# 3',5'-ADP

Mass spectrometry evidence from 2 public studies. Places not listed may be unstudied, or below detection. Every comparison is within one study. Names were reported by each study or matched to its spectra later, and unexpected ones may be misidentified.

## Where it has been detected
* whole animal (Caenorhabditis elegans): 1 study
* IMR-90 cells (Homo sapiens): 1 study

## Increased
* fasting for 4 hours vs fed ad libitum, in whole Caenorhabditis elegans worms: 1.5x (n=3)